## porD (Pyruvate ferrodoxin oxidoreductase) in Helicobacter pylori [Q7DFM1]

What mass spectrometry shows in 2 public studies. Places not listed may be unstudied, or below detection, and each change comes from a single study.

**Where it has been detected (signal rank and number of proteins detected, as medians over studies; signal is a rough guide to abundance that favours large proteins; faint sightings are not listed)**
cultured cells | rank 280 of 1900 (2 studies, 250 to 310)

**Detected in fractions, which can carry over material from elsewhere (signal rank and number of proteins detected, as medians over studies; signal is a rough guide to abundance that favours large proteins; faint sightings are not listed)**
cultured cells, shaving supernatant | rank 180 of 800 (1 study)

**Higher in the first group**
luteolin (32 ug/ml, 24 h) vs DMSO — Helicobacter pylori ATCC 43504 cultures — 1.8-fold (n=3)

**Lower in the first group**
trypsin shaving vs no trypsin, 30 min, unfixed cells — shaving supernatant of live Helicobacter pylori strain J99 cells — 2.4-fold (n=4)